# Effect of Nutlin on the estrogen receptor RIME interactome in human MCF7 breast cancer cells

Nutlin inhibits MDM2, causing p53 protein to accumulate within hours in cells with wild-type p53 such as the ER+ breast cancer line MCF7. Estrogen receptor-associated chromatin proteins were captured by RIME (formaldehyde crosslinking followed by anti-ER immunoprecipitation) from cells given 5 µM Nutlin or DMSO vehicle for 3 h, and the two pull-downs were compared.

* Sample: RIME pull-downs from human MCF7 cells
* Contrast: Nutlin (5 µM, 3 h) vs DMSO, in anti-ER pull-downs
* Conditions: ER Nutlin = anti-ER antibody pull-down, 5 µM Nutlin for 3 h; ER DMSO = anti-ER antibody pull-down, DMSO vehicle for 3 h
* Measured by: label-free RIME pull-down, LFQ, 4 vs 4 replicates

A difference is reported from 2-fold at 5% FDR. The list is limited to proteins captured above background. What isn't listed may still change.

Of 1607 proteins compared, 5 were higher and 2 lower in “ER Nutlin” than in “ER DMSO”.

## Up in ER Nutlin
Gene name,Fold change,Replicates agreeing
TP53,13-fold,4/4
GET3,2.7-fold,4/4
GLUD1/GLUD2,2.7-fold,4/4
CLIC3,2.4-fold,4/4
UBA1,2.3-fold,4/4

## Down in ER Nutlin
Gene name,Fold change,Replicates agreeing
ZMYM2,2.1-fold,4/4

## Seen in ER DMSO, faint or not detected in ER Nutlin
Gene,Replicates detected
PLXNA2/PLXNA4,4/4

The ER-associated protein set is largely unchanged, and p53 is the clearest gain. Since Nutlin raises total p53 levels, more p53 in the ER pull-down may reflect its higher abundance rather than a stronger association with ER.